# Schizosaccharomyces pombe cox13 – Cytochrome c oxidase subunit 13, mitochondrial

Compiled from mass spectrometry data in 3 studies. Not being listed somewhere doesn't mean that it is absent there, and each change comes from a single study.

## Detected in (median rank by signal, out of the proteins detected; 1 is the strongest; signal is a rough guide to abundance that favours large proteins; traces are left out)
cultured cells: no. 1100 of 2400 (2 studies, 730 to 1400)

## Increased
phosphate-free medium for 4 h vs before starvation, in Schizosaccharomyces pombe whole-cell lysates: 1.4×
phosphate-free medium for 8 h vs before starvation, in Schizosaccharomyces pombe whole-cell lysates: 1.9×
phosphate-free medium for 12 h vs before starvation, in Schizosaccharomyces pombe whole-cell lysates: 2.3×
phosphate-free medium for 24 h vs before starvation, in Schizosaccharomyces pombe whole-cell lysates: 3.2×